Effect of a miR-4693-5p mimic on the proteome of human rheumatoid arthritis synovial fibroblasts

Fibroblast-like synoviocytes from the synovium of people with rheumatoid arthritis were transfected with a synthetic mimic of the microRNA miR-4693-5p or with a non-targeting control microRNA. A microRNA mimic raises the cell's load of that microRNA, which then represses the messenger RNAs it pairs with. Whole-cell proteins were compared by label-free SWATH mass spectrometry.

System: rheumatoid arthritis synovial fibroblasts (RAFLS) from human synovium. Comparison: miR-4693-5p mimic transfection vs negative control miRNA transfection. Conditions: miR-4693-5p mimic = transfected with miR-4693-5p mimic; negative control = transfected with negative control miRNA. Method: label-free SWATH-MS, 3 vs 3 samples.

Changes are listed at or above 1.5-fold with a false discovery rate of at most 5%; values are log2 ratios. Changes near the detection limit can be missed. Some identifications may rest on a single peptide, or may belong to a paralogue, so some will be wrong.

Of 361 proteins compared, 1 was higher and 3 lower in “miR-4693-5p mimic” than in “negative control”.

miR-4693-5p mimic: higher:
EEF1B2: +0.9, q=0.03.

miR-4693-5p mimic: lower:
CAVIN1: -1.3, q=0.009; YWHAZ: -0.9, q=0.009; FN1: -0.8, q=0.04.

Fibronectin, caveolae-associated protein 1 and 14-3-3 zeta were lower with the mimic, and elongation factor 1-beta was higher. The data alone cannot show whether these proteins are direct targets of the microRNA or respond indirectly. The extracted proteins were pooled before analysis, so the replicates are likely repeat measurements of pooled samples and may not capture variation between donors or cultures.